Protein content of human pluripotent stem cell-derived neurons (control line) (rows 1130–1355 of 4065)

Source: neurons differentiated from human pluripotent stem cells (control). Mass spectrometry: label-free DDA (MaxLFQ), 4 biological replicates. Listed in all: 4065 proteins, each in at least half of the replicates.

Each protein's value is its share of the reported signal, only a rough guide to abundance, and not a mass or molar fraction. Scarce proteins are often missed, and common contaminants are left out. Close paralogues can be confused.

- GSR (Glutathione reductase, mitochondrial); 120 ppm
- NSDHL (Sterol-4-alpha-carboxylate 3-dehydrogenase, decarboxylating); 120 ppm
- FADS2 (Acyl-CoA 6-desaturase); 120 ppm
- TXNDC12 (Thioredoxin domain-containing protein 12); 120 ppm
- SPTBN4 (Spectrin beta chain, non-erythrocytic 4); 120 ppm
- MCM5 (DNA replication licensing factor MCM5); 120 ppm
- ALDH6A1 (Methylmalonate-semialdehyde/malonate-semialdehyde dehydrogenase [acylating], mitochondrial); 120 ppm
- DDX21 (Nucleolar RNA helicase 2); 120 ppm
- PSMD9 (26S proteasome non-ATPase regulatory subunit 9); 120 ppm
- PMPCA (Mitochondrial-processing peptidase subunit alpha); 120 ppm
- CNOT1 (CCR4-NOT transcription complex subunit 1); 120 ppm
- HIBCH (3-hydroxyisobutyryl-CoA hydrolase, mitochondrial); 120 ppm
- RANGAP1 (Ran GTPase-activating protein 1); 120 ppm
- GORASP2 (Golgi reassembly-stacking protein 2); 120 ppm
- AHCYL1 (S-adenosylhomocysteine hydrolase-like protein 1); 120 ppm
- SEC23A (Protein transport protein Sec23A); 110 ppm
- LARP1 (La-related protein 1); 110 ppm
- AP1G1 (AP-1 complex subunit gamma-1); 110 ppm
- NMT1 (Glycylpeptide N-tetradecanoyltransferase 1); 110 ppm
- PRPSAP2 (Phosphoribosyl pyrophosphate synthase-associated protein 2); 110 ppm
- LNPK (Endoplasmic reticulum junction formation protein lunapark); 110 ppm
- KDM1A (Lysine-specific histone demethylase 1A); 110 ppm
- CYCS (Cytochrome c); 110 ppm
- UBQLN4 (Ubiquilin-4); 110 ppm
- TCOF1 (Treacle protein); 110 ppm
- PPP1R14B (Protein phosphatase 1 regulatory subunit 14B); 110 ppm
- AP1B1 (AP-1 complex subunit beta-1); 110 ppm
- XRN2 (5'-3' exoribonuclease 2); 110 ppm
- NAPB (Beta-soluble NSF attachment protein); 110 ppm
- PAPSS1 (Bifunctional 3'-phosphoadenosine 5'-phosphosulfate synthase 1); 110 ppm
- RALA (Ras-related protein Ral-A); 110 ppm
- ENY2 (Transcription and mRNA export factor ENY2); 110 ppm
- PTPN1 (Tyrosine-protein phosphatase non-receptor type 1); 110 ppm
- PYCR1 (Pyrroline-5-carboxylate reductase 1, mitochondrial); 110 ppm
- BOLA2 (BolA-like protein 2); 110 ppm
- CORO1B (Coronin-1B); 110 ppm
- EIF3D (Eukaryotic translation initiation factor 3 subunit D); 110 ppm
- PDHB (Pyruvate dehydrogenase E1 component subunit beta, mitochondrial); 110 ppm
- FLOT2 (Flotillin-2); 110 ppm
- PPP1CB (Serine/threonine-protein phosphatase PP1-beta catalytic subunit); 110 ppm
- NAGK (N-acetyl-D-glucosamine kinase); 110 ppm
- SH3GLB2 (Endophilin-B2); 110 ppm
- TMED2 (Transmembrane emp24 domain-containing protein 2); 110 ppm
- CASP3 (Caspase-3); 110 ppm
- NUCKS1 (Nuclear ubiquitous casein and cyclin-dependent kinase substrate 1); 110 ppm
- SMU1 (WD40 repeat-containing protein SMU1); 110 ppm
- AIP (AH receptor-interacting protein); 110 ppm
- GIT1 (ARF GTPase-activating protein GIT1); 110 ppm
- TIA1 (Cytotoxic granule associated RNA binding protein TIA1); 110 ppm
- KIF21B (Kinesin-like protein KIF21B); 110 ppm
- PABPC4 (Polyadenylate-binding protein 4); 110 ppm
- NPTN (Neuroplastin); 110 ppm
- CMAS (N-acylneuraminate cytidylyltransferase); 110 ppm
- CALD1 (Caldesmon); 110 ppm
- CDS2 (Phosphatidate cytidylyltransferase 2); 110 ppm
- AK3 (GTP:AMP phosphotransferase AK3, mitochondrial); 110 ppm
- SLC25A11 (Mitochondrial 2-oxoglutarate/malate carrier protein); 110 ppm
- CACYBP (Calcyclin-binding protein); 110 ppm
- MAPRE2 (Microtubule-associated protein RP/EB family member 2); 110 ppm
- CAP2 (Adenylyl cyclase-associated protein 2); 110 ppm
- CLINT1 (Clathrin interactor 1); 110 ppm
- GLDC (Glycine dehydrogenase (decarboxylating), mitochondrial); 110 ppm
- SEC13 (Protein SEC13 homolog); 110 ppm
- EIF1AX/EIF1AY (Eukaryotic translation initiation factor 1A, X-chromosomal); 110 ppm
- FKBP10 (Peptidyl-prolyl cis-trans isomerase FKBP10); 110 ppm
- LANCL1 (Glutathione S-transferase LANCL1); 110 ppm
- HAGH (Hydroxyacylglutathione hydrolase, mitochondrial); 110 ppm
- PPID (Peptidyl-prolyl cis-trans isomerase D); 110 ppm
- SNRPC (U1 small nuclear ribonucleoprotein C); 110 ppm
- NIPSNAP2 (Protein NipSnap homolog 2); 110 ppm
- SART3 (Spliceosome associated factor 3, U4/U6 recycling protein); 110 ppm
- UBXN7 (UBX domain-containing protein 7); 110 ppm
- OXCT1 (Succinyl-CoA:3-ketoacid coenzyme A transferase 1, mitochondrial); 110 ppm
- SUN2 (SUN domain-containing protein 2); 110 ppm
- CNPY2 (Protein canopy homolog 2); 110 ppm
- THYN1 (Thymocyte nuclear protein 1); 110 ppm
- GPS1 (COP9 signalosome complex subunit 1); 110 ppm
- NDUFV1 (NADH dehydrogenase [ubiquinone] flavoprotein 1, mitochondrial); 110 ppm
- POLR2B (DNA-directed RNA polymerase II subunit RPB2); 110 ppm
- NCBP1 (Nuclear cap-binding protein subunit 1); 110 ppm
- ZFR (Zinc finger RNA-binding protein); 110 ppm
- STX12 (Syntaxin-12); 110 ppm
- ATXN2L (Ataxin-2-like protein); 110 ppm
- CELF1 (CUGBP Elav-like family member 1); 110 ppm
- MAGOH/MAGOHB (Protein mago nashi homolog); 110 ppm
- DOCK7 (Dedicator of cytokinesis protein 7); 110 ppm
- MAPRE3 (Microtubule-associated protein RP/EB family member 3); 110 ppm
- ATL1 (Atlastin-1); 110 ppm
- KIF3B (Kinesin-like protein KIF3B); 110 ppm
- DLAT (Dihydrolipoyllysine-residue acetyltransferase component of pyruvate dehydrogenase complex, mitochondrial); 110 ppm
- PLRG1 (Pleiotropic regulator 1); 110 ppm
- EXOC3 (Exocyst complex component 3); 110 ppm
- MPST (3-mercaptopyruvate sulfurtransferase); 110 ppm
- CDC37 (Hsp90 co-chaperone Cdc37); 110 ppm
- SMARCE1 (SWI/SNF-related matrix-associated actin-dependent regulator of chromatin subfamily E member 1); 110 ppm
- IFITM3/IFITM1/IFITM2 (Interferon-induced transmembrane protein 3); 110 ppm
- SARM1 (NAD(+) hydrolase SARM1); 110 ppm
- PDS5A (Sister chromatid cohesion protein PDS5 homolog A); 100 ppm
- PFDN6 (Prefoldin subunit 6); 100 ppm
- HMGN4 (High mobility group nucleosome-binding domain-containing protein 4); 100 ppm
- BAIAP2 (BAR/IMD domain-containing adapter protein 2); 100 ppm
- DHX30 (ATP-dependent RNA helicase DHX30); 100 ppm
- PSMD8 (26S proteasome non-ATPase regulatory subunit 8); 100 ppm
- SLC16A1 (Monocarboxylate transporter 1); 100 ppm
- NACAD (NAC-alpha domain-containing protein 1); 100 ppm
- SORD (Sorbitol dehydrogenase); 100 ppm
- PIP4K2B (Phosphatidylinositol 5-phosphate 4-kinase type-2 beta); 100 ppm
- MECP2 (Methyl-CpG-binding protein 2); 100 ppm
- MESD (LRP chaperone MESD); 100 ppm
- GSPT2 (Eukaryotic peptide chain release factor GTP-binding subunit ERF3B); 100 ppm
- SAMM50 (Sorting and assembly machinery component 50 homolog); 100 ppm
- USP11 (Ubiquitin carboxyl-terminal hydrolase 11); 100 ppm
- GNS (N-acetylglucosamine-6-sulfatase); 100 ppm
- SNRPB/SNRPN (Small nuclear ribonucleoprotein-associated proteins B and B'); 100 ppm
- DYNLT1 (Dynein light chain Tctex-type 1); 100 ppm
- STAM (Signal transducing adapter molecule 1); 100 ppm
- RBFOX2/RBFOX1/RBFOX3 (RNA binding protein fox-1 homolog 2); 100 ppm
- RPRD1B (Regulation of nuclear pre-mRNA domain-containing protein 1B); 100 ppm
- ERP29 (Endoplasmic reticulum resident protein 29); 100 ppm
- PTK7 (Inactive tyrosine-protein kinase 7); 100 ppm
- TIMM44 (Mitochondrial import inner membrane translocase subunit TIM44); 100 ppm
- NEDD4L (E3 ubiquitin-protein ligase NEDD4-like); 100 ppm
- FAF2 (FAS-associated factor 2); 100 ppm
- HSD17B12 (Very-long-chain 3-oxoacyl-CoA reductase); 100 ppm
- KLC2 (Kinesin light chain 2); 100 ppm
- SLC25A5 (ADP/ATP translocase 2); 100 ppm
- BAG6 (Large proline-rich protein BAG6); 100 ppm
- TWF2 (Twinfilin-2); 100 ppm
- CADM3 (Cell adhesion molecule 3); 100 ppm
- PPP1R18 (Phostensin); 100 ppm
- PPIL1 (Peptidyl-prolyl cis-trans isomerase-like 1); 100 ppm
- AGO1 (Protein argonaute-1); 100 ppm
- U2SURP (U2 snRNP-associated SURP motif-containing protein); 100 ppm
- PSMB3 (Proteasome subunit beta type-3); 100 ppm
- NAV1 (Neuron navigator 1); 100 ppm
- ERO1A (ERO1-like protein alpha); 100 ppm
- CORO1A (Coronin-1A); 100 ppm
- RAB3GAP1 (Rab3 GTPase-activating protein catalytic subunit); 100 ppm
- PLD3 (5'-3' exonuclease PLD3); 99 ppm
- COPS5 (COP9 signalosome complex subunit 5); 99 ppm
- TRIO (Triple functional domain protein); 99 ppm
- NUP214 (Nuclear pore complex protein Nup214); 99 ppm
- CUL4B (Cullin-4B); 99 ppm
- COX6A1 (Cytochrome c oxidase subunit 6A1, mitochondrial); 99 ppm
- UBE2M (NEDD8-conjugating enzyme Ubc12); 99 ppm
- MGST3 (Glutathione S-transferase 3, mitochondrial); 98 ppm
- PRPF40A (Pre-mRNA-processing factor 40 homolog A); 98 ppm
- PLAA (Phospholipase A-2-activating protein); 98 ppm
- CADM4 (Cell adhesion molecule 4); 98 ppm
- CISD1 (CDGSH iron-sulfur domain-containing protein 1); 98 ppm
- AIMP2 (Aminoacyl tRNA synthase complex-interacting multifunctional protein 2); 98 ppm
- PCYOX1 (Prenylcysteine oxidase 1); 97 ppm
- SF3B5 (Splicing factor 3B subunit 5); 97 ppm
- GMFB (Glia maturation factor beta); 97 ppm
- SRP72 (Signal recognition particle subunit SRP72); 97 ppm
- ATOX1 (Copper transport protein ATOX1); 97 ppm
- USP39 (Ubiquitin carboxyl-terminal hydrolase 39); 97 ppm
- GFPT1 (Glutamine--fructose-6-phosphate aminotransferase [isomerizing] 1); 97 ppm
- NR2F1 (COUP transcription factor 1); 97 ppm
- RBP1 (Retinol-binding protein 1); 96 ppm
- PRPF31 (U4/U6 small nuclear ribonucleoprotein Prp31); 96 ppm
- RPL30 (Large ribosomal subunit protein eL30); 96 ppm
- PLCD1 (1-phosphatidylinositol 4,5-bisphosphate phosphodiesterase delta-1); 96 ppm
- HARS1 (Histidine--tRNA ligase, cytoplasmic); 96 ppm
- PLPBP (Pyridoxal phosphate homeostasis protein); 96 ppm
- AIMP1 (Aminoacyl tRNA synthase complex-interacting multifunctional protein 1); 96 ppm
- XPO5 (Exportin-5); 96 ppm
- VAMP2/VAMP3 (Vesicle-associated membrane protein 2); 96 ppm
- EIF6 (Eukaryotic translation initiation factor 6); 95 ppm
- PSMA4 (Proteasome subunit alpha type-4); 95 ppm
- RBM12B (RNA-binding protein 12B); 95 ppm
- FTH1 (Ferritin heavy chain); 95 ppm
- PRPF4 (U4/U6 small nuclear ribonucleoprotein Prp4); 95 ppm
- YY1 (Transcriptional repressor protein YY1); 95 ppm
- SMCHD1 (Structural maintenance of chromosomes flexible hinge domain-containing protein 1); 95 ppm
- EML4 (Echinoderm microtubule-associated protein-like 4); 95 ppm
- LONP1 (Lon protease homolog, mitochondrial); 95 ppm
- ME2 (NAD-dependent malic enzyme, mitochondrial); 95 ppm
- GNL1 (Guanine nucleotide-binding protein-like 1); 95 ppm
- HPCAL1/HPCA (Hippocalcin-like protein 1); 94 ppm
- RNPS1 (RNA-binding protein with serine-rich domain 1); 94 ppm
- SSBP1 (Single-stranded DNA-binding protein, mitochondrial); 94 ppm
- DDAH1 (N(G),N(G)-dimethylarginine dimethylaminohydrolase 1); 94 ppm
- MMUT (Methylmalonyl-CoA mutase, mitochondrial); 93 ppm
- CSNK2B (Casein kinase II subunit beta); 93 ppm
- RPS24 (Small ribosomal subunit protein eS24); 93 ppm
- PITPNA (Phosphatidylinositol transfer protein alpha isoform); 93 ppm
- SMARCD1 (SWI/SNF-related matrix-associated actin-dependent regulator of chromatin subfamily D member 1); 92 ppm
- UBAP2L (Ubiquitin-associated protein 2-like); 92 ppm
- TAGLN2 (Transgelin-2); 92 ppm
- TP53I11 (Tumor protein p53-inducible protein 11); 92 ppm
- SRP54 (Signal recognition particle subunit SRP54); 92 ppm
- NEK9 (Serine/threonine-protein kinase Nek9); 92 ppm
- LIG3 (DNA ligase 3); 92 ppm
- RAB8B (Ras-related protein Rab-8B); 92 ppm
- SSR4 (Translocon-associated protein subunit delta); 91 ppm
- LSM8 (U6 snRNA-associated Sm-like protein LSm8); 91 ppm
- GPRIN3 (G protein-regulated inducer of neurite outgrowth 3); 90 ppm
- CPNE3 (Copine-3); 90 ppm
- ADK (Adenosine kinase); 90 ppm
- PPP1R8 (Nuclear inhibitor of protein phosphatase 1); 90 ppm
- OSBP (Oxysterol-binding protein 1); 90 ppm
- PTPA (Serine/threonine-protein phosphatase 2A activator); 90 ppm
- DDX23 (Probable ATP-dependent RNA helicase DDX23); 90 ppm
- DNM1 (Dynamin-1); 90 ppm
- TUBG1/TUBG2 (Tubulin gamma-1 chain); 90 ppm
- PLPPR3 (Phospholipid phosphatase-related protein type 3); 90 ppm
- NCOA5 (Nuclear receptor coactivator 5); 89 ppm
- TMEFF1 (Tomoregulin-1); 89 ppm
- IK (Protein Red); 89 ppm
- DCXR (L-xylulose reductase); 89 ppm
- NUDT11/NUDT10/NUDT4 (Diphosphoinositol polyphosphate phosphohydrolase 3-beta); 89 ppm
- PFDN5 (Prefoldin subunit 5); 89 ppm
- CDC42EP4 (Cdc42 effector protein 4); 89 ppm
- APP (Amyloid-beta precursor protein); 89 ppm
- EIF2S2 (Eukaryotic translation initiation factor 2 subunit 2); 88 ppm
- TBCE (Tubulin-specific chaperone E); 88 ppm
- CD99 (CD99 antigen); 88 ppm
- GLYR1 (Cytokine-like nuclear factor N-PAC); 88 ppm
- XPO7 (Exportin-7); 88 ppm
- NIT1 (Deaminated glutathione amidase); 88 ppm
- STAG2 (Cohesin subunit SA-2); 88 ppm
- KPNA1 (Importin subunit alpha-5); 88 ppm
- ATAD3A (ATPase family AAA domain-containing protein 3A); 88 ppm
- ZC3H6 (Zinc finger CCCH domain-containing protein 6); 88 ppm
- PHF6 (PHD finger protein 6); 88 ppm